**Arabidopsis thaliana At2g37660 Uncharacterized protein At2g37660, chloroplastic**

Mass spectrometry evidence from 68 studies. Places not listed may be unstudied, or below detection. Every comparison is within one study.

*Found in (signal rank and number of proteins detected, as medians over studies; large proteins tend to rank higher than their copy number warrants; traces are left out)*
* seedling (Arabidopsis thaliana with Actinacidiphila cocklensis)	no. 140 of 2400 (1 study)
* leaf	no. 130 of 2100 (17 studies, middle half 100 to 200)
* whole plant	no. 200 of 4600 (5 studies, 130 to 350)
* seedling (Arabidopsis thaliana with Actinacidiphila bryophytorum)	no. 150 of 2400 (1 study)
* seedling	no. 200 of 3800 (20 studies, middle half 140 to 400)
* rosette	no. 190 of 2500 (5 studies, 110 to 310)
* leaf epidermis (Arabidopsis thaliana with Fusarium graminearum)	no. 260 of 3600 (1 study)
* shoot	no. 320 of 4100 (6 studies, 120 to 1200)
* leaf epidermis	no. 340 of 3700 (1 study)
* seed	no. 380 of 1400 (3 studies, 340 to 660)
* dry seed	no. 970 of 2800 (1 study)
* cell suspension culture	no. 1300 of 4800 (1 study)
* cultured cells	no. 1600 of 2800 (1 study)
* root	no. 3300 of 5400 (2 studies, 1300 to 5300)

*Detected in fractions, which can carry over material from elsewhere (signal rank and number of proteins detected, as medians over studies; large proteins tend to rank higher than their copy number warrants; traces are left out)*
* leaf apoplast, apoplastic fluid (Arabidopsis thaliana with Albugo laibachii)	no. 94 of 2000 (1 study)
* leaf apoplast, apoplastic fluid	no. 96 of 1400 (2 studies, 88 to 100)
* leaf, apoplastic fluid	no. 110 of 1300 (1 study)
* leaf apoplast, apoplastic fluid (Arabidopsis thaliana with Albugo candida)	no. 160 of 2000 (1 study)
* cotyledon, soluble fraction	no. 180 of 1800 (1 study)
* leaf, chloroplasts	no. 160 of 1400 (1 study)
* seed, monosomes	no. 500 of 6300 (1 study)
* seed, polysomes	no. 460 of 5300 (1 study)
* hypocotyl, cytosol	no. 500 of 2900 (1 study)
* leaf, membranes	no. 480 of 2600 (1 study)
* leaf, ammonium sulfate fraction	no. 360 of 1300 (1 study)
* cell suspension culture, soluble fraction	no. 850 of 6000 (1 study)

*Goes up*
* 48 h vs 26 h after imbibition [seeds of Arabidopsis thaliana Col-0]: 2-fold (n=3)
* 72 h vs 48 h after imbibition [seeds of Arabidopsis thaliana Col-0]: 2.3-fold (n=3)
* 24 h white light vs 0 h (etiolated) [whole seedlings of Arabidopsis thaliana Col-0 grown 3 days in the dark]: 2.4-fold (n=3)
* 48 h white light vs 0 h (etiolated) [whole seedlings of Arabidopsis thaliana Col-0 grown 3 days in the dark]: 3.5-fold (n=3)
* 72 h white light vs 0 h (etiolated) [whole seedlings of Arabidopsis thaliana Col-0 grown 3 days in the dark]: 5-fold (n=3)
* 96 h white light vs 0 h (etiolated) [whole seedlings of Arabidopsis thaliana Col-0 grown 3 days in the dark]: 4.9-fold (n=3)
* light-grown vs dark-grown [Arabidopsis thaliana cell suspension cultures]: 2.1-fold (n=4)
* carbon starvation vs control with carbon [Arabidopsis thaliana Col-0 plants]: 1.5-fold (n=4)

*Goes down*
* imbibed (48 h) vs freshly harvested seeds, polysomal fraction [seeds of Arabidopsis thaliana accession Col-0]: 3.7-fold (n=3)
* gun1-101 clpc1 double mutant (20 days) vs wild type (11 days) [seedlings of Arabidopsis thaliana Col-0]: 1.5-fold (n=3)
* rof1 rof2 double mutant vs wild type, both at 22 °C [rof1 rof2 double mutant Arabidopsis thaliana seedlings vs wild-type Arabidopsis thaliana seedlings]: 2-fold (n=3)
* lincomycin vs untreated, in Col-0 [6-day-old Arabidopsis thaliana Col-0 seedlings]: 3.8-fold (n=3)
* lincomycin vs untreated, in gun1-102 mutant [6-day-old Arabidopsis thaliana gun1-102 mutant seedlings]: 3.9-fold (n=3)

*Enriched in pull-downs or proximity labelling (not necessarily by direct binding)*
* K48-linked tetraubiquitin pull-down vs monoubiquitin [pull-downs from leaves of four-week-old Arabidopsis thaliana plants 24 h after spraying with 0.5 mM salicylic acid]: 2.8-fold (n=3)